Title: Mus musculus Rnf213 E3 ubiquitin-protein ligase RNF213 [E9Q555] (entries 1 to 209 of 418)

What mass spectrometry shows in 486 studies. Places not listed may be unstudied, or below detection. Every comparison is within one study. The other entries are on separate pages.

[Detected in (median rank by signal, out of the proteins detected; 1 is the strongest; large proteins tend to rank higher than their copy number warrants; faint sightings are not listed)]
• ML-1 cells [no. 12 of 7000 (1 study)]
• N9 microglia [no. 34 of 6300 (1 study)]
• skin fibroblasts [no. 45 of 5400 (1 study)]
• reticulocytes [no. 32 of 2000 (1 study)]
• liver sinusoidal endothelial cells [no. 68 of 6500 (1 study)]
• preosteoclasts [no. 87 of 5600 (1 study)]
• pericytes [no. 97 of 5000 (1 study)]
• MH22a cells [no. 130 of 6300 (1 study)]
• LLC cells [no. 130 of 5500 (1 study)]
• suprachiasmatic nucleus [no. 81 of 1500 (1 study)]
• activated CD4+ T cells [no. 150 of 4600 (2 studies, 100 to 200)]
• lymph node T cells [no. 190 of 7000 (1 study)]
• NSC-34 cells [no. 200 of 6300 (1 study)]
• hepatocellular carcinoma tumor [no. 100 of 1100 (1 study)]
• Pfa1 cells [no. 230 of 4100 (1 study)]
• cortical astrocytes [no. 300 of 6500 (1 study)]
• blood myeloid cells [no. 310 of 6000 (1 study)]
• ventral mesencephalon [no. 150 of 1500 (1 study)]
• E0771 cells [no. 330 of 6000 (1 study)]
• colon epithelium (Mus musculus with Citrobacter rodentium) [no. 380 of 6300 (1 study)]
• LM3 cells [no. 380 of 5800 (1 study)]
• dorsal root ganglion macrophages [no. 230 of 1900 (1 study)]
• liver endothelial cells [no. 350 of 4100 (1 study)]
• lung neutrophils [no. 420 of 4200 (1 study)]
• activated splenocytes [no. 460 of 5000 (1 study)]
• B cells [no. 500 of 6000 (3 studies, 22 to 570)]
• spleen B cells [no. 530 of 5900 (2 studies, 460 to 600)]
• spleen T cells [no. 400 of 3300 (1 study)]
• bone marrow monocytes [no. 440 of 4100 (1 study)]
• naive CD8+ T cells [no. 550 of 4700 (2 studies, 470 to 620)]
• colon epithelial cells [no. 550 of 4700 (5 studies, 79 to 1800)]
• B16-F10 cells [no. 690 of 7400 (1 study)]
• AML cells [no. 610 of 5600 (1 study)]
• naive CD4+ T cells [no. 480 of 3500 (4 studies, 80 to 1200)]
• immortalized macrophages [no. 480 of 3400 (2 studies, 290 to 660)]
• cortical GFP-negative cells [no. 520 of 3900 (2 studies, 90 to 950)]
• blood progenitor cells [no. 760 of 8300 (1 study)]
• preCFU-E bone marrow progenitors [no. 560 of 4400 (1 study)]
• bone marrow-derived dendritic cells (Mus musculus with Murine coronavirus) [no. 440 of 2600 (1 study)]
• Th17 cells [no. 680 of 6000 (1 study)]
• ileum [no. 700 of 6100 (1 study)]
• lung fibroblasts [no. 750 of 7100 (1 study)]
• kidney glomerulus [no. 840 of 8800 (1 study)]
• spinal cord macrophages [no. 850 of 8400 (1 study)]
• osteoclasts [no. 550 of 3400 (1 study)]
• activated B cells [no. 840 of 7800 (2 studies, 610 to 1100)]
• bEnd.3 cells [no. 700 of 5300 (2 studies, 190 to 1200)]
• bone marrow-derived macrophages [no. 630 of 4300 (12 studies, middle half 130 to 1400)]
• BV-2 cells [no. 780 of 6100 (4 studies, 510 to 3900)]
• B16 cells [no. 770 of 5600 (1 study)]
• cortical neurons (Mus musculus with West Nile virus) [no. 730 of 4800 (1 study)]
• preMegE bone marrow progenitors [no. 680 of 4200 (1 study)]
• fibroblasts [no. 850 of 6400 (2 studies, 330 to 1400)]
• splenic CD4+ T cells [no. 440 of 1700 (1 study)]
• Th2 cells [no. 910 of 7200 (2 studies, 870 to 960)]
• anterior presomitic mesoderm [no. 990 of 7500 (1 study)]
• immortalized bone marrow-derived macrophages [no. 760 of 4400 (5 studies, 79 to 1600)]
• somites [no. 1000 of 7500 (1 study)]
• cortical thymic epithelial cells [no. 620 of 2900 (1 study)]
• T cells [no. 820 of 5100 (4 studies, 240 to 3200)]
• calvaria [no. 790 of 4600 (1 study)]
• synovial fluid cells [no. 670 of 3100 (1 study)]
• MutuDC cells [no. 960 of 6400 (1 study)]
• glomeruli [no. 1200 of 9700 (1 study)]
• lung tumor [no. 860 of 5000 (2 studies, 160 to 1600)]
• forebrain [no. 1100 of 7600 (1 study)]
• distal colon [no. 960 of 6000 (1 study)]
• forearm bone [no. 1000 of 6400 (1 study)]
• cancer-associated fibroblasts [no. 970 of 5500 (1 study)]
• colon (Mus musculus with Citrobacter rodentium) [no. 910 of 4700 (1 study)]
• proximal colon [no. 1000 of 5900 (1 study)]
• bone marrow [no. 890 of 4400 (4 studies, 370 to 1400)]
• CD8+ T cells [no. 1100 of 6500 (14 studies, middle half 630 to 1900)]
• MEF cells [no. 980 of 5100 (1 study)]
• pelvis [no. 1100 of 6100 (1 study)]
• femur [no. 1100 of 6200 (1 study)]
• spleen [no. 1100 of 6300 (12 studies, middle half 690 to 1700)]
• Hepa 1-6 cells [no. 1200 of 7800 (1 study)]
• glomerular endothelial cells [no. 940 of 4000 (1 study)]
• blood plasma [no. 410 of 770 (2 studies, 120 to 710)]
• ovary [no. 1300 of 6900 (2 studies, 610 to 2000)]
• CD4+ T cells [no. 1300 of 6600 (8 studies, middle half 750 to 2100)]
• spinal cord neural stem cells [no. 1200 of 5400 (1 study)]
• gastric epithelial cells [no. 1000 of 4400 (1 study)]
• lineage-negative bone marrow cells [no. 1000 of 4000 (1 study)]
• peritoneal exudate cells [no. 1200 of 4700 (1 study)]
• intestinal villus [no. 560 of 1000 (1 study)]
• bone marrow inflammatory monocytes [no. 1400 of 6700 (1 study)]
• iKras PDAC cells [no. 1300 of 5100 (1 study)]
• macrophages [no. 1300 of 5500 (2 studies, 1300 to 1400)]
• Pfa1 embryonic fibroblasts [no. 950 of 2800 (1 study)]
• large intestine [no. 1600 of 7300 (1 study)]
• small intestine epithelium [no. 1300 of 4900 (1 study)]
• thymus [no. 1600 of 7800 (3 studies, 1600 to 1700)]
• RAW264.7 cells [no. 1300 of 4900 (5 studies, 280 to 1700)]
• peritoneal mast cells [no. 1300 of 4700 (1 study)]
• lung adenocarcinoma cells [no. 1400 of 5500 (1 study)]
• cardiac endothelial cells [no. 880 of 2100 (1 study)]
• leukemia stem cells [no. 1500 of 6100 (2 studies, 1200 to 1800)]
• RAW264.7 cells (Mus musculus with Streptococcus suis) [no. 1000 of 2800 (1 study)]
• muscle satellite cells [no. 1000 of 2700 (1 study)]
• bone marrow neutrophils [no. 1200 of 4000 (3 studies, 360 to 1800)]
• Ba/F3 cells [no. 1400 of 4900 (3 studies, 860 to 2000)]
• alveolar macrophages [no. 1200 of 4000 (1 study)]
• cytotoxic T cells [no. 1600 of 6600 (5 studies, 1400 to 2000)]
• embryonic fibroblasts [no. 1600 of 6400 (22 studies, middle half 910 to 2000)]
• gonadal white adipocytes [no. 1800 of 7600 (1 study)]
• Hoxb8-derived macrophages [no. 1400 of 4300 (1 study)]
• cultured microglia [no. 1800 of 7000 (1 study)]
• IMG microglial cells [no. 1900 of 7700 (2 studies, 1500 to 2300)]
• natural killer cells [no. 1500 of 4600 (2 studies, 1300 to 1700)]
• kidney medullary cells [no. 1400 of 4200 (1 study)]
• hepatocytes [no. 1800 of 6600 (3 studies, 170 to 2300)]
• testis [no. 1900 of 7800 (4 studies, 1000 to 4100)]
• colon [no. 1400 of 3900 (9 studies, middle half 1300 to 1700)]
• mesangial cells [no. 1300 of 3500 (1 study)]
• small intestine [no. 1700 of 6000 (2 studies, 530 to 3000)]
• primary myoblasts [no. 1700 of 6000 (1 study)]
• podocytes [no. 1700 of 5500 (2 studies, 1400 to 2000)]
• posterior presomitic mesoderm [no. 2000 of 7400 (1 study)]
• primary hepatocytes [no. 1600 of 4900 (2 studies, 1300 to 1900)]
• J774A.1 cells [no. 1800 of 5900 (1 study)]
• lung [no. 1900 of 6300 (15 studies, middle half 1500 to 2500)]
• Neuro-2a cells [no. 2000 of 7200 (2 studies, 820 to 3200)]
• MPC3 cells [no. 1200 of 2500 (1 study)]
• BMA3.1A7 cells [no. 1800 of 5500 (1 study)]
• fetal liver HSPCs [no. 1500 of 3800 (1 study)]
• pancreatic epithelial cells [no. 1800 of 5400 (1 study)]
• cortical cultures [no. 1600 of 4200 (1 study)]
• brain endothelial cells [no. 1800 of 5500 (3 studies, 1300 to 2900)]
• Y1 cells [no. 1400 of 3400 (1 study)]
• cecal submucosal edema [no. 1100 of 2100 (1 study)]
• bone marrow-derived dendritic cells [no. 1400 of 2900 (2 studies, 630 to 2100)]
• mIMCD-3 cells [no. 1800 of 5100 (2 studies, 820 to 2800)]
• activated T cells [no. 1200 of 2300 (1 study)]
• bone marrow pro/pre-B cells [no. 1700 of 4200 (1 study)]
• T-cell blasts [no. 1700 of 4100 (1 study)]
• skin [no. 1900 of 5500 (2 studies, 220 to 3700)]
• 3T3-L1 adipocytes [no. 1400 of 3000 (1 study)]
• microglia [no. 2000 of 5600 (10 studies, middle half 1700 to 2500)]
• intestine [no. 2400 of 7600 (3 studies, 920 to 2700)]
• kidney abscess (Mus musculus with Staphylococcus aureus) [no. 1200 of 2100 (1 study)]
• frontal cortex [no. 1800 of 4200 (1 study)]
• liver [no. 2000 of 5300 (67 studies, middle half 1000 to 2400)]
• sperm [no. 1800 of 4200 (3 studies, 1400 to 2000)]
• NIH-3T3 cells [no. 2000 of 5300 (6 studies, 1100 to 2500)]
• kidney [no. 2100 of 5800 (16 studies, middle half 1500 to 3100)]
• intestinal crypts [no. 1800 of 3800 (2 studies, 1200 to 2300)]
• monocytic MDSCs [no. 1200 of 1900 (1 study)]
• cortical neurons [no. 2100 of 5400 (3 studies, 850 to 3200)]
• gastruloids [no. 2100 of 5000 (1 study)]
• induced regulatory T cells [no. 1800 of 3800 (1 study)]
• alveolar type 2 cells [no. 1800 of 3700 (1 study)]
• C2C12 cells [no. 2400 of 6100 (2 studies, 2300 to 2400)]
• embryonic stem cells [no. 2300 of 5500 (16 studies, middle half 1900 to 2800)]
• visceral adipose tissue [no. 2900 of 8700 (1 study)]
• blood basophils [no. 1900 of 3700 (1 study)]
• prefrontal cortex [no. 2300 of 5500 (2 studies, 2100 to 2500)]
• intestinal epithelial cells [no. 2700 of 7300 (1 study)]
• spermatogonia [no. 2700 of 7300 (1 study)]
• diaphragm [no. 2500 of 6100 (1 study)]
• gonadal adipose tissue [no. 2500 of 6400 (1 study)]
• splenic red pulp macrophages [no. 2600 of 6400 (1 study)]
• stomach [no. 2800 of 7700 (3 studies, 2000 to 3300)]
• subcutaneous adipose tissue [no. 3000 of 8700 (1 study)]
• granulosa cells [no. 1900 of 3200 (1 study)]
• Hoxb8-FL cells [no. 1700 of 2600 (1 study)]
• heart [no. 2200 of 4500 (11 studies, middle half 1000 to 2600)]
• mammary tumor cells [no. 1700 of 2700 (1 study)]
• thoracic aorta [no. 2900 of 7900 (1 study)]
• blastocyst [no. 2200 of 4400 (3 studies, 2200 to 2400)]
• pancreatic cancer cells [no. 2900 of 7100 (1 study)]
• peritoneal macrophages [no. 2900 of 6800 (1 study)]
• CLU177 cells [no. 2200 of 4100 (1 study)]
• marginal zone B cells [no. 2500 of 4900 (1 study)]
• splenic marginal zone B cells [no. 2500 of 4900 (1 study)]
• MIN6 cells [no. 3300 of 8300 (1 study)]
• dentate gyrus [no. 2500 of 4700 (1 study)]
• glomerulus [no. 2300 of 4200 (3 studies, 1500 to 2500)]
• C2C12 myotubes [no. 2700 of 5400 (2 studies, 790 to 4500)]
• hepatoma cells [no. 3400 of 8600 (1 study)]
• mammary xenograft tumor (Homo sapiens with Mus musculus) [no. 3300 of 8100 (1 study)]
• sciatic nerve [no. 3000 of 6700 (4 studies, 1700 to 4000)]
• cecum [no. 2400 of 4200 (1 study)]
• pancreatic islets [no. 3100 of 7000 (4 studies, 1100 to 4400)]
• intestinal organoids [no. 2700 of 5300 (2 studies, 1600 to 3900)]
• muscle [no. 2200 of 3500 (1 study)]
• cardiomyocytes [no. 2800 of 5500 (1 study)]
• adipose tissue [no. 3100 of 6500 (1 study)]
• round spermatids [no. 3000 of 6100 (2 studies, 1200 to 4700)]
• brown adipose tissue [no. 3000 of 6000 (5 studies, 1300 to 4200)]
• AML12 cells [no. 2500 of 4100 (3 studies, 930 to 2700)]
• hippocampus [no. 3200 of 6800 (5 studies, 2100 to 4300)]
• Hoxb8-derived neutrophils [no. 2500 of 3900 (1 study)]
• pluripotent stem cells [no. 3400 of 7000 (1 study)]
• retina [no. 3100 of 5900 (2 studies, 2300 to 3800)]
• head [no. 3100 of 5800 (1 study)]
• epididymal white adipose tissue [no. 3200 of 6200 (3 studies, 3100 to 4100)]
• GT1-7 cells [no. 2500 of 3700 (1 study)]
• mast cells [no. 3400 of 6600 (1 study)]
• cortical cultures (Mus musculus with Human alphaherpesvirus 1) [no. 2700 of 4100 (1 study)]
• tenocytes [no. 3300 of 6200 (1 study)]
• right ventricle [no. 3000 of 4900 (1 study)]
• left atrium [no. 3200 of 5500 (1 study)]
• Hoxb8 progenitor cells [no. 3000 of 4800 (1 study)]
• pancreatic cancer organoids [no. 3100 of 5100 (1 study)]
• CGR8 cells [no. 3400 of 6000 (1 study)]
• left ventricle [no. 3100 of 4900 (2 studies, 2800 to 3400)]
• right atrium [no. 3300 of 5500 (1 study)]